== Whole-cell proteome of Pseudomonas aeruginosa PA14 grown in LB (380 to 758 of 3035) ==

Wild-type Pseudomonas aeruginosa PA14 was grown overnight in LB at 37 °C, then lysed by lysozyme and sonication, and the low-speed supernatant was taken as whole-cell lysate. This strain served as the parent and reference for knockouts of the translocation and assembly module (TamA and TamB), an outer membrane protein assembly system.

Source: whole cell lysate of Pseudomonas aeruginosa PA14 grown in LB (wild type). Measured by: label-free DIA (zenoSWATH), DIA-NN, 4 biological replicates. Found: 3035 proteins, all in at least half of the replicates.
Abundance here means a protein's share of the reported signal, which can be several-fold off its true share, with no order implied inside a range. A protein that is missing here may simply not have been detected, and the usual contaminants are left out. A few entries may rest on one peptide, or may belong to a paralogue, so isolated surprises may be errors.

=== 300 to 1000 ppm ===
gene name	accession	protein name
acs	A0A9Q9JSD4	Acetyl-coenzyme A synthetase
aer2	A0A9Q9JVI8	Aerotaxis transducer Aer2
algR	A0A9Q9N1N7	Alginate biosynthesis regulator AlgR
alr	A0A9Q9JW84	Alanine racemase
aprI	A0A9Q9JVX4	Alkaline proteinase inhibitor AprI
argA	A0A9Q9N7H5	Amino-acid acetyltransferase
argB	A0A9Q9N665	Acetylglutamate kinase
argC	A0A9Q9K0U4	N-acetyl-gamma-glutamyl-phosphate reductase
argG	A0A9Q9JXX7	Argininosuccinate synthase
aroA	A0A9Q9JYC1	3-phosphoshikimate 1-carboxyvinyltransferase
aroC	A0A9Q9JWD3	Chorismate synthase
asd	A0A9Q9N8B3	Aspartate-semialdehyde dehydrogenase
astD	A0A9Q9JSG3	N-succinylglutamate 5-semialdehyde dehydrogenase
atpF	A0A9Q9N6V7	ATP synthase subunit b
atpG	A0A9Q9N1Y1	ATP synthase gamma chain
atpH	A0A9Q9N7T1	ATP synthase subunit delta
bamB	A0A9Q9N322	Outer membrane protein assembly factor BamB
betB	A0A9Q9N7M6	Betaine aldehyde dehydrogenase
bfrB	A0A9Q9N7Z2	Bacterioferritin
can	A0A9Q9N141	Carbonic anhydrase
ccoN	A0A9Q9JR18	cytochrome-c oxidase
cds1	A0A9Q9N4R5	L-cysteine desulfhydrase Cds1
chpA	A0A9Q9N857	histidine kinase
clpG	A0A9Q9N2E1	AAA family protein disaggregase ClpG
coaD	A0A9Q9K1F1	Phosphopantetheine adenylyltransferase
coq7	A0A9Q9JWW6	3-demethoxyubiquinol 3-hydroxylase
csrA	A0A9Q9N5M0	Translational regulator CsrA
csy1	A0A9Q9K057	Type I-F CRISPR-associated protein Csy1
csy2	A0A9Q9JZN1	Type I-F CRISPR-associated protein Csy2
dadA	A0A9Q9JV10	D-amino acid dehydrogenase
ddl	A0A9Q9JZB2	D-alanine--D-alanine ligase
def	A0A9Q9N6W6	Peptide deformylase
dnaE	A0A9Q9N7K8	DNA polymerase III subunit alpha
fabI	A0A9Q9JRN1	Enoyl-[acyl-carrier-protein] reductase
fabY	A0A9Q9N7G7	Beta-ketoacyl-ACP synthase FabY
fadD1	A0A9Q9JZ38	Long-chain-fatty-acid--CoA ligase
fghA	A0A9Q9JYC8	S-formylglutathione hydrolase
fkpB	A0A9Q9JZS6	Peptidyl-prolyl cis-trans isomerase
fliA	A0A9Q9N567	RNA polymerase sigma factor FliA
fumC	A0A9Q9JS98	Fumarate hydratase class II
galU	A0A9Q9N9I1	UTP--glucose-1-phosphate uridylyltransferase
gap	A0A9Q9JYA6	Glyceraldehyde-3-phosphate dehydrogenase
gcvT	A0A9Q9JUU3	Aminomethyltransferase
glnS	A0A9Q9K4P2	Glutamine--tRNA ligase
gloB	A0A9Q9N9M2	Hydroxyacylglutathione hydrolase
glpK	A0A9Q9JZI6	Glycerol kinase
glsB	A0A9Q9N468	Glutaminase
gltX	A0A9Q9N826	Glutamate--tRNA ligase
glyQ	A0A9Q9JV41	Glycine--tRNA ligase alpha subunit
glyS	A0A9Q9K0D4	Glycine--tRNA ligase beta subunit
gmhA	A0A9Q9JZC2	Phosphoheptose isomerase
gorA	A0A9Q9N5E4	Glutathione reductase
gpmI	A0A9Q9N7F2	2,3-bisphosphoglycerate-independent phosphoglycerate mutase
gshB	A0A9Q9JXK9	Glutathione synthetase
gyrB	A0A9Q9N6W1	DNA gyrase subunit B
hemF	A0A9Q9JV53	Oxygen-dependent coproporphyrinogen-III oxidase
hemL	A0A9Q9NBQ4	Glutamate-1-semialdehyde 2,1-aminomutase
hemN	A0A9Q9N9T3	Coproporphyrinogen-III oxidase
hfq	A0A9Q9JTZ1	RNA-binding protein Hfq
hisB	A0A9Q9N1J7	Imidazoleglycerol-phosphate dehydratase
hisD	A0A9Q9JXD9	Histidinol dehydrogenase
hisS	A0A9Q9JXW9	Histidine--tRNA ligase
hldE	A0A9Q9N5V6	Bifunctional protein HldE
hmgA	A0A9Q9N9I3	Homogentisate 1,2-dioxygenase
hppD	A0A9Q9JSB5	4-hydroxyphenylpyruvate dioxygenase
hslU	A0A9Q9K0Q8	ATP-dependent protease ATPase subunit HslU
hutH	A0A9Q9K0T6	Histidine ammonia-lyase
hutU	A0A9Q9N5Z1	Urocanate hydratase
ihfA	A0A9Q9N8L3	Integration host factor subunit alpha
ileS	A0A9Q9N5H1	Isoleucine--tRNA ligase
ilvD	A0A9Q9N843	Dihydroxy-acid dehydratase
iscA	A0A9Q9N7Q6	Iron-binding protein IscA
iscU	A0A9Q9N8R3	Iron-sulfur cluster assembly scaffold protein IscU
ispG	A0A9Q9K2F9	4-hydroxy-3-methylbut-2-en-1-yl diphosphate synthase (flavodoxin)
kdsA	A0A9Q9K1R4	2-dehydro-3-deoxyphosphooctonate aldolase
kynU	A0A9Q9JR49	Kynureninase
lasB	A0A9Q9K268	Neutral metalloproteinase
leuA	A0A9Q9JX46	2-isopropylmalate synthase
leuB	A0A9Q9N9A5	3-isopropylmalate dehydrogenase
leuC	A0A9Q9K3W0	3-isopropylmalate dehydratase large subunit
liuD	A0A9Q9N3T9	Methylcrotonyl-CoA carboxylase subunit alpha
lolA	A0A9Q9K3M6	Outer-membrane lipoprotein carrier protein
lptA	A0A9Q9N6S5	Lipopolysaccharide export system protein LptA
maeA	A0A9Q9N929	NAD-dependent malic enzyme
merP	A0A9Q9K313	Periplasmic mercury ion-binding protein
metF	A0A9Q9NBE5	Methylenetetrahydrofolate reductase
metZ	A0A9Q9JZI0	O-succinylhomoserine sulfhydrylase
mexI	A0A9Q9JX09	Multidrug efflux RND transporter permease MexI
mexS	A0A9Q9K3V4	Oxidoreductase MexS
mmsA	A0A9Q9JXL2	methylmalonate-semialdehyde dehydrogenase (CoA acylating)
mnmA	A0A9Q9JZ84	tRNA-specific 2-thiouridylase MnmA
moaB	A0A9Q9JZM9	Molybdenum cofactor biosynthesis protein B
moaC	A0A9Q9N2Y1	Cyclic pyranopterin monophosphate synthase
mqo	A0A9Q9JTF8	Probable malate:quinone oxidoreductase
mreB	A0A9Q9JSZ0	Cell shape-determining protein MreB
mscL	A0A9Q9JTM2	Large-conductance mechanosensitive channel
mtnD	A0A9Q9JQS1	Acireductone dioxygenase
murC	A0A9Q9N0R2	UDP-N-acetylmuramate--L-alanine ligase
murD	A0A9Q9N5X6	UDP-N-acetylmuramoylalanine--D-glutamate ligase
murF	A0A9Q9JXC2	UDP-N-acetylmuramoyl-tripeptide--D-alanyl-D-alanine ligase
mvaT	A0A9Q9JSY8	Transcriptional regulator MvaT
N8E94_00100	A0A9Q9NB64	LysM peptidoglycan-binding domain-containing protein
N8E94_00115	A0A9Q9K0E4	NADPH:quinone reductase
N8E94_00195	A0A9Q9JV63	Dodecin family protein
N8E94_00295	A0A9Q9JWW8	DUF1993 family protein
N8E94_00535	A0A9Q9K131	Carbonic anhydrase
N8E94_00665	A0A9Q9JVC7	Zinc ribbon domain-containing protein YjdM
N8E94_00675	A0A9Q9JVG4	methylmalonate-semialdehyde dehydrogenase (CoA acylating)
N8E94_00925	A0A9Q9JVY3	Response regulator
N8E94_01245	A0A9Q9N813	CBS domain-containing protein
N8E94_01440	A0A9Q9K0V0	Carboxymuconolactone decarboxylase family protein
N8E94_01445	A0A9Q9JVL3	Cupin domain-containing protein
N8E94_01630	A0A9Q9K1X9	Transcriptional regulator
N8E94_01670	A0A9Q9K0X5	Cystine ABC transporter substrate-binding protein
N8E94_01675	A0A9Q9JVN8	DUF4399 domain-containing protein
N8E94_01685	A0A9Q9JVS1	FAD-binding oxidoreductase
N8E94_01690	A0A9Q9JXF3	Fumarylacetoacetate hydrolase family protein
N8E94_01975	A0A9Q9K107	Insulinase family protein
N8E94_02355	A0A9Q9K493	Acyl-CoA thioesterase
N8E94_02420	A0A9Q9N782	ATP-dependent zinc protease
N8E94_02635	A0A9Q9N6U5	Phenylacyl-CoA dehydrogenase
N8E94_02645	A0A9Q9K2G8	Acyl-CoA dehydrogenase C-terminal domain-containing protein
N8E94_03905	A0A9Q9K2G8	Acyl-CoA dehydrogenase C-terminal domain-containing protein
N8E94_04255	A0A9Q9JX58	Nitrite/sulfite reductase
N8E94_04765	A0A9Q9N8K0	GNAT family N-acetyltransferase
N8E94_04785	A0A9Q9JXC8	Aldehyde dehydrogenase
N8E94_04810	A0A9Q9JYK8	Oxidoreductase
N8E94_05030	A0A9Q9JWT6	Acyl-CoA dehydrogenase family protein
N8E94_05270	A0A9Q9K1B8	Acetyl-CoA C-acyltransferase
N8E94_05700	A0A9Q9JX17	Hydrolase
N8E94_05755	A0A9Q9JXP9	ABC transporter substrate-binding protein
N8E94_06250	A0A9Q9JX82	site-specific DNA-methyltransferase (adenine-specific)
N8E94_06595	A0A9Q9NBW5	Tellurite resistance TerB family protein
N8E94_06785	A0A9Q9K2N1	YbaY family lipoprotein
N8E94_07090	A0A9Q9K2R5	Xylulose 5-phosphate 3-epimerase
N8E94_07320	A0A9Q9JZJ7	Zinc-type alcohol dehydrogenase-like protein
N8E94_08380	A0A9Q9JYR6	Chemotaxis protein CheV
N8E94_08465	A0A9Q9JY16	Nuclear transport factor 2 family protein
N8E94_08625	A0A9Q9JY29	MaoC family dehydratase
N8E94_08920	A0A9Q9K2T9	Extracellular solute-binding protein
N8E94_09265	A0A9Q9K3B4	Putative NAD(P)H nitroreductase
N8E94_09295	A0A9Q9N894	YciI family protein
N8E94_09450	A0A9Q9N818	YciK family oxidoreductase
N8E94_09685	A0A9Q9K0H1	LysR substrate-binding domain-containing protein
N8E94_09915	A0A9Q9JYG2	DUF1329 domain-containing protein
N8E94_10295	A0A9Q9JYK4	Probable S-methyl-5'-thioinosine phosphorylase
N8E94_10555	A0A9Q9JZT1	Electron transfer flavoprotein-ubiquinone oxidoreductase
N8E94_10730	A0A9Q9N126	PAS domain-containing methyl-accepting chemotaxis protein
N8E94_11580	A0A9Q9K064	Dyp-type peroxidase
N8E94_11605	A0A9Q9N8K5	Cupin domain-containing protein
N8E94_11615	A0A9Q9K2V8	OprD family porin
N8E94_11950	A0A9Q9NCH7	MoxR family ATPase
N8E94_11995	A0A9Q9K4B1	Amidohydrolase
N8E94_12495	A0A9Q9NCJ8	3-mercaptopropionate dioxygenase
N8E94_12520	A0A9Q9JZ95	Acyl-CoA/acyl-ACP dehydrogenase
N8E94_13000	A0A9Q9K0D0	Acyl-CoA dehydrogenase family protein
N8E94_13250	A0A9Q9JZZ6	DUF2185 domain-containing protein
N8E94_13555	A0A9Q9K035	Amidohydrolase
N8E94_14155	A0A9Q9JZT7	Carboxymuconolactone decarboxylase family protein
N8E94_14160	A0A9Q9K0B8	Acyl-CoA/acyl-ACP dehydrogenase
N8E94_14195	A0A9Q9N8U4	NADP-dependent glyceraldehyde-3-phosphate dehydrogenase
N8E94_14300	A0A9Q9K0T2	Non-ribosomal peptide synthetase
N8E94_14560	A0A9Q9K1U5	Alpha-ketoacid dehydrogenase subunit beta
N8E94_14565	A0A9Q9K4J1	2-oxoisovalerate dehydrogenase subunit alpha
N8E94_15765	A0A9Q9MZA7	Gamma-carboxygeranoyl-CoA hydratase
N8E94_16710	A0A9Q9N9L9	SDR family oxidoreductase
N8E94_16745	A0A9Q9JRM1	Crotonase/enoyl-CoA hydratase family protein
N8E94_17140	A0A9Q9JQN6	Crotonase/enoyl-CoA hydratase family protein
N8E94_17170	A0A9Q9JW91	Amidotransferase
N8E94_17520	A0A9Q9JV62	Bacteriohemerythrin
N8E94_17640	A0A9Q9JQU2	Glutathione S-transferase family protein
N8E94_17935	A0A9Q9JRA8	Dienelactone hydrolase family protein
N8E94_18480	A0A9Q9JS95	Sulfate ABC transporter substrate-binding protein
N8E94_18665	A0A9Q9N5W3	Chemotaxis response regulator CheY
N8E94_19030	A0A9Q9JRB3	Lipoprotein
N8E94_19040	A0A9Q9MZX1	phospholipase D
N8E94_19965	A0A9Q9JX96	O-methyltransferase
N8E94_20070	A0A9Q9N5D7	ParA family protein
N8E94_20205	A0A9Q9N047	Dienelactone hydrolase family protein
N8E94_20400	A0A9Q9JWP5	Aldo/keto reductase
N8E94_20420	A0A9Q9JT00	DUF2025 family protein
N8E94_20670	A0A9Q9N4R1	DUF5064 family protein
N8E94_20890	A0A9Q9N092	Glutathione S-transferase N-terminal domain-containing protein
N8E94_21035	A0A9Q9JXN4	thioredoxin-dependent peroxiredoxin
N8E94_21280	A0A9Q9JS28	HIT domain-containing protein
N8E94_21925	A0A9Q9JSD0	Peptidyl-prolyl cis-trans isomerase
N8E94_22435	A0A9Q9N525	Isobutyryl-CoA dehydrogenase
N8E94_22640	A0A9Q9JSJ8	Exonuclease VII large subunit C-terminal domain-containing protein
N8E94_22700	A0A9Q9N6K5	Amidase
N8E94_23185	A0A9Q9N0P0	DJ-1/PfpI family protein
N8E94_23245	A0A9Q9JU49	FprA family A-type flavoprotein
N8E94_23285	A0A9Q9NAE8	Alkene reductase
N8E94_23455	A0A9Q9JXV4	HugZ family protein
N8E94_23655	A0A9Q9N597	ClpXP protease specificity-enhancing factor
N8E94_23665	A0A9Q9N5X9	Cytochrome c1
N8E94_23810	A0A9Q9N0S8	3-deoxy-D-manno-octulosonate 8-phosphate phosphatase KdsC
N8E94_23985	A0A9Q9NAH5	Response regulator transcription factor
N8E94_24000	A0A9Q9JUE6	ABC transporter substrate-binding protein
N8E94_24030	A0A9Q9JT55	ABC transporter substrate-binding protein
N8E94_25175	A0A9Q9N5I5	Carbon starvation protein A
N8E94_25315	A0A9Q9JZX7	M48 family metallopeptidase
N8E94_25360	A0A9Q9JYI8	YajG family lipoprotein
N8E94_25695	A0A9Q9NAP0	Acetolactate synthase
N8E94_26205	A0A9Q9JTY8	DUF4136 domain-containing protein
N8E94_26800	A0A9Q9N6C9	SDR family oxidoreductase
N8E94_27305	A0A9Q9JUA0	Carbamoyltransferase
N8E94_27660	A0A9Q9JUL2	Transporter substrate-binding domain-containing protein
N8E94_28025	A0A9Q9NAX9	AsmA family protein
N8E94_28065	A0A9Q9JVW9	ABC transporter substrate-binding protein
N8E94_28435	A0A9Q9JUG8	UPF0149 protein N8E94_28435
N8E94_28915	A0A9Q9JW97	ABC transporter substrate-binding protein
N8E94_29120	A0A9Q9NB18	Lipoprotein
N8E94_29565	A0A9Q9JV03	Outer membrane assembly lipoprotein YfiO
N8E94_29965	A0A9Q9JWP1	SDR family oxidoreductase
nadE	A0A9Q9N5T1	NH(3)-dependent NAD(+) synthetase
napA	A0A9Q9JWL4	Periplasmic nitrate reductase
nuoB	A0A9Q9K0F8	NADH-quinone oxidoreductase subunit B
nuoC	A0A286M5F4	NADH dehydrogenase I chains C and D
nuoE	A0A9Q9K187	NADH-quinone oxidoreductase subunit E
nuoF	A0A9Q9JZ75	NADH-quinone oxidoreductase subunit F
ohrR	A0A9Q9JZ81	Organic hydroperoxide resistance protein OhrR
opgG	A0A9Q9JU78	Glucans biosynthesis protein G
panB	A0A9Q9JTP7	3-methyl-2-oxobutanoate hydroxymethyltransferase
pdxH	A0A9Q9JY87	Pyridoxine/pyridoxamine 5'-phosphate oxidase
pfpI	A0A9Q9NBD2	Protease PfpI
pgi	A0A9Q9JZC6	Glucose-6-phosphate isomerase
pheA	A0A9Q9JYB8	Bifunctional chorismate mutase/prephenate dehydratase
pheS	A0A9Q9N8E7	Phenylalanine--tRNA ligase alpha subunit
pheT	A0A9Q9N9G6	Phenylalanine--tRNA ligase beta subunit
phhA	A0A9Q9JSE5	Phenylalanine-4-hydroxylase
phzD	A0A9Q9N715	Phenazine biosynthesis protein PhzD
phzG	A0A9Q9K4L7	Phenazine biosynthesis FMN-dependent oxidase PhzG
pilH	A0A9Q9JWE1	Twitching motility response regulator PilH
pmbA	A0A9Q9JZF5	Metalloprotease PmbA
ppk2	A0A9Q9K0C9	ADP/GDP-polyphosphate phosphotransferase
ppnP	A0A9Q9N9S5	Pyrimidine/purine nucleoside phosphorylase
prfB	A0A9Q9N368	Peptide chain release factor 2
proA	A0A9Q9JXD8	Gamma-glutamyl phosphate reductase
proB	A0A9Q9JTL8	Glutamate 5-kinase
pta	A0A9Q9JXY8	Phosphate acetyltransferase
purB	A0A9Q9K3M0	Adenylosuccinate lyase
purF	A0A9Q9K3E7	Amidophosphoribosyltransferase
purH	A0A9Q9JVB0	Bifunctional purine biosynthesis protein PurH
purL	A0A9Q9JZ54	Phosphoribosylformylglycinamidine synthase
purT	A0A9Q9JXH8	Formate-dependent phosphoribosylglycinamide formyltransferase
purU	A0A9Q9JSR6	Formyltetrahydrofolate deformylase
putA	A0A9Q9JTR2	Bifunctional protein PutA
pyrC	A0A9Q9K2G3	Dihydroorotase
pyrE	A0A9Q9JZW5	Orotate phosphoribosyltransferase
pyrH	A0A9Q9N8X7	Uridylate kinase
pyrR	A0A9Q9K120	Bifunctional protein PyrR
rapA	A0A9Q9N975	RNA polymerase-associated protein RapA
rapZ	A0A9Q9JY00	RNase adapter RapZ
rdgB	A0A9Q9JWC4	dITP/XTP pyrophosphatase
rdgC	A0A9Q9K2T4	Recombination-associated protein RdgC
rfbD	A0A9Q9JYW0	dTDP-4-dehydrorhamnose reductase
rho	A0A9Q9JZQ6	Transcription termination factor Rho
rne	A0A9Q9JZG2	Ribonuclease E
rpe	A0A9Q9K2B0	Ribulose-phosphate 3-epimerase
rph	A0A9Q9JUU2	Ribonuclease PH
rpmC	A0A9Q9JWX7	Large ribosomal subunit protein uL29
rpmG	A0A9Q9JUT5	Large ribosomal subunit protein bL33
rpmH	A0A9Q9N1Y6	Large ribosomal subunit protein bL34
rpsF	A0A9Q9N1C6	Small ribosomal subunit protein bS6
rpsT	A0A9Q9NAL3	Small ribosomal subunit protein bS20
secA	A0A9Q9JXW4	Protein translocase subunit SecA
selD	A0A9Q9JWG3	Selenide, water dikinase
speE	A0A9Q9JQS7	Polyamine aminopropyltransferase
surA	A0A9Q9N8A9	Chaperone SurA
thrC	A0A9Q9JXB1	Threonine synthase
tolB	A0A9Q9JTB0	Tol-Pal system protein TolB
trmJ	A0A9Q9JXV6	tRNA (cytidine/uridine-2'-O-)-methyltransferase TrmJ
trpS	A0A9Q9JUA5	Tryptophan--tRNA ligase
tyrS	A0A9Q9JWC0	Tyrosine--tRNA ligase
ubiE	A0A9Q9JU69	Ubiquinone/menaquinone biosynthesis C-methyltransferase UbiE
ubiG	A0A9Q9N8A1	Ubiquinone biosynthesis O-methyltransferase
upp	A0A9Q9JZY8	Uracil phosphoribosyltransferase
uraD	A0A9Q9N550	2-oxo-4-hydroxy-4-carboxy-5-ureidoimidazoline decarboxylase
uraH	A0A9Q9N4B1	5-hydroxyisourate hydrolase
valS	A0A9Q9JX25	Valine--tRNA ligase
yajC	A0A9Q9JX26	Sec translocon accessory complex subunit YajC
ybgF	A0A9Q9JSB9	Cell division coordinator CpoB

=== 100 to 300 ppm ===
gene	accession	protein
ackA	A0A9Q9JTL5	Acetate kinase
acs	A0A223PQK8	Acetyl coenzyme A synthetase
ahpF	A0A9Q9JZZ4	Alkyl hydroperoxide reductase subunit F
alaS	A0A9Q9JWM2	Alanine--tRNA ligase
algB	A0A9Q9JVD7	Sigma-54-dependent response regulator transcription factor AlgB
amgR	A0A9Q9JUT0	DNA-binding dual transcriptional regulator OmpR
amn	A0A9Q9JWU6	AMP nucleosidase
argH	A0A9Q9N7J4	Argininosuccinate lyase
aroB	A0A9Q9JUF8	3-dehydroquinate synthase
aruF	A0A9Q9JXV1	Arginine/ornithine succinyltransferase subunit alpha
cheR	A0A9Q9K2P4	Chemotaxis protein methyltransferase
cmoA	A0A9Q9N5R0	Carboxy-S-adenosyl-L-methionine synthase
cspD	A0A9Q9K4G4	Cold shock-like protein CspD
cysN	A0A9Q9JZD4	Multifunctional fusion protein
cysS	A0A9Q9JVB8	Cysteine--tRNA ligase
folD	A0A9Q9JQK6	Bifunctional protein FolD
glk	A0A9Q9K3B8	Glucokinase
hcp	A0A9Q9JVD3	Type VI secretion system receptor/chaperone Hcp
hemC	A0A9Q9K130	Porphobilinogen deaminase
hflC	A0A9Q9JYG1	Protein HflC
hflK	A0A9Q9JUB8	Protein HflK
hisA	A0A9Q9K051	1-(5-phosphoribosyl)-5-[(5-phosphoribosylamino)methylideneamino] imidazole-4-carboxamide isomerase
hisH	A0A9Q9K0W5	Imidazole glycerol phosphate synthase subunit HisH
infA	A0A9Q9N9J3	Translation initiation factor IF-1
infC	A0A9Q9K3R0	Translation initiation factor IF-3
kdsB	A0A9Q9N8E6	3-deoxy-manno-octulosonate cytidylyltransferase
liuE	A0A9Q9N5F0	hydroxymethylglutaryl-CoA lyase
minE	A0A9Q9K391	Cell division topological specificity factor
mucB	A0A9Q9JYU7	Sigma factor AlgU regulator MucB
mupP	A0A9Q9N999	N-acetylmuramic acid 6-phosphate phosphatase MupP
N8E94_00915	A0A9Q9JX52	Chemotaxis protein CheW
N8E94_01550	A0A9Q9K1X4	OprD family porin
N8E94_01585	A0A9Q9JW65	Glutamine synthetase family protein
N8E94_01940	A0A9Q9N2B2	Aldehyde dehydrogenase
N8E94_02410	A0A9Q9N6T1	DUF2780 domain-containing protein
N8E94_03150	A0A9Q9JXY6	ABC transporter substrate-binding protein
N8E94_03390	A0A9Q9K2C9	Histidine triad nucleotide-binding protein
N8E94_03410	A0A9Q9N7D2	Nitronate monooxygenase family protein
N8E94_03910	A0A9Q9N2N7	Acyl-CoA synthetase
N8E94_03975	A0A9Q9JX38	Acetolactate synthase large subunit
N8E94_03995	A0A9Q9N8F8	Peptidyl-prolyl cis-trans isomerase C
N8E94_06015	A0A9Q9JX54	TonB-dependent copper receptor
N8E94_06260	A0A9Q9K2I9	DEAD/DEAH box helicase
N8E94_06385	A0A9Q9K254	Gamma carbonic anhydrase family protein
N8E94_06470	A0A9Q9JXI8	Homoserine dehydrogenase
N8E94_06700	A0A9Q9JXD7	DUF4398 domain-containing protein
N8E94_07080	A0A9Q9JXI5	AMP nucleosidase
N8E94_07485	A0A9Q9K3C5	Autotransporter domain-containing protein
N8E94_08885	A0A9Q9N3M1	Carboxy terminal-processing peptidase
N8E94_08890	A0A9Q9N7Y9	NAD(P)H-quinone oxidoreductase
N8E94_10300	A0A9Q9JYY5	Peptidoglycan binding protein CsiV
N8E94_11195	A0A9Q9N8B5	alanine transaminase
N8E94_11315	A0A9Q9K3C7	Acyl-coenzyme A dehydrogenase
N8E94_11510	A0A9Q9N430	FAD-binding oxidoreductase
N8E94_14875	A0A9Q9K4W9	NAD(P)-dependent oxidoreductase
N8E94_14885	A0A9Q9N8Y9	NADP-dependent oxidoreductase
N8E94_16255	A0A9Q9JQC6	DUF2599 domain-containing protein
N8E94_17500	A0A9Q9N453	Cysteine hydrolase
N8E94_17715	A0A9Q9JQV0	Lipoprotein
N8E94_18580	A0A9Q9N9Y5	Flagellar hook-length control protein FliK
N8E94_20275	A0A9Q9JY17	Outer membrane protein assembly factor BamE
N8E94_20445	A0A9Q9N4P5	OmpA family protein
N8E94_21050	A0A9Q9N0A3	Putative beta-barrel assembly-enhancing protease
N8E94_21450	A0A9Q9JTE5	2-hydroxyacid dehydrogenase
N8E94_21605	A0A9Q9JS69	Topoisomerase II
N8E94_21770	A0A9Q9JTJ0	Lysozyme inhibitor
N8E94_22375	A0A9Q9JSM8	HDOD domain-containing protein
N8E94_23145	A0A9Q9JSR0	Universal stress protein
N8E94_23650	A0A9Q9N0R8	BON domain-containing protein
N8E94_23660	A0A9Q9N6R7	Glutathione S-transferase N-terminal domain-containing protein
N8E94_23830	A0A9Q9NAH0	RNA polymerase sigma-54 factor
N8E94_29800	A0A9Q9JWL9	Endonuclease/exonuclease/phosphatase family protein
N8E94_29810	A0A9Q9JVE1	Cytochrome c4
nth	A0A9Q9K2H2	Endonuclease III
oadA	A0A9Q9N7P7	Sodium-extruding oxaloacetate decarboxylase subunit alpha
opmD	A0A9Q9K0Y7	Multidrug efflux transporter outer membrane subunit OpmD
pcaD	A0A9Q9K158	3-oxoadipate enol-lactonase
pilG	A0A9Q9K1H2	Twitching motility response regulator PilG
pqsH	A0A9Q9N8Q6	2-heptyl-3-hydroxy-4(1H)-quinolone synthase
pyrB	A0A9Q9JWD4	Aspartate carbamoyltransferase
rbfA	A0A9Q9JYQ7	Ribosome-binding factor A
rhlR	A0A9Q9JZQ4	Transcriptional regulator RhlR
ribD	A0A9Q9N8J1	Riboflavin biosynthesis protein RibD
rimO	A0A9Q9JX41	Ribosomal protein uS12 methylthiotransferase RimO
rsmH	A0A9Q9JSX9	Ribosomal RNA small subunit methyltransferase H
sdhD	A0A9Q9JRB4	Succinate dehydrogenase hydrophobic membrane anchor subunit
secB	A0A9Q9K0V6	Protein-export protein SecB
secY	A0A9Q9N7E4	Protein translocase subunit SecY
thyA	A0A9Q9JW94	Thymidylate synthase
topA	A0A9Q9N859	DNA topoisomerase 1
tpiA	A0A9Q9JZD6	Triosephosphate isomerase
tssC	A0A9Q9JVF4	Type VI secretion system contractile sheath large subunit
ung	A0A9Q9JY52	Uracil-DNA glycosylase
uup	A0A9Q9JYJ6	ATP-binding protein Uup
wapR	A0A9Q9JYJ9	Alpha-1,3-rhamnosyltransferase
xpt	A0A9Q9JUS2	Xanthine phosphoribosyltransferase
yaaA	A0A9Q9JXN3	UPF0246 protein N8E94_07465